## RHAG – Rh associated glycoprotein, Sus scrofa

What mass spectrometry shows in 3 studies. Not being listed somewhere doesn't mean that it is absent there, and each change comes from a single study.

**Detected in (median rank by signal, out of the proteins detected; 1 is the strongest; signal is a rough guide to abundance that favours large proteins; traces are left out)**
lung  #1600 of 6100 (1 study)
lung  #2000 of 4600 (1 study)
right atrium  #3400 of 5200 (1 study)

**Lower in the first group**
lung biopsies of anaesthetised Yorkshire pigs | endpoint after lavage and harmful ventilation vs before injury | 3.9× (n=2)